## Small molecules identified in feces of zoo-housed greater one-horned rhinoceroses

Feces were collected from greater one-horned rhinoceroses (Rhinoceros unicornis) at a zoo, both before and after a fecal microbiota transplant, which moves gut microbes from a donor into a recipient. The samples were extracted with methanol and analysed by reversed-phase liquid chromatography with tandem mass spectrometry in positive ion mode. Compounds were named by matching their fragment spectra to reference libraries, and samples from both time points are pooled here.

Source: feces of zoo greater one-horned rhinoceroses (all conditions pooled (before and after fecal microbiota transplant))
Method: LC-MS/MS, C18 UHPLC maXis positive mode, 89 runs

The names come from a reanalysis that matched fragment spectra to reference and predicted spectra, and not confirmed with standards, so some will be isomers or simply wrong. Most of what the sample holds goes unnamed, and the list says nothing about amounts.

| metabolite | runs seen in |
| --- | --- |
| Phenylalanine | 74/89 |
| Tryptophan | 72/89 |
| Tyrosine | 64/89 |
| Xanthurenic acid | 64/89 |
| Riboflavin | 44/89 |
| Glutamic acid | 13/89 |
| Kynurenic acid | 10/89 |

Most of the named compounds are aromatic amino acids and products of tryptophan breakdown along the kynurenine pathway, such as xanthurenic and kynurenic acid. Riboflavin is made by plants and by many gut bacteria, so it could come from the diet or the microbiota. Library matching names only a small share of the compounds in a fecal extract and cannot always tell closely related isomers apart. The samples are likely repeated collections from a small number of animals, so they are not independent individuals.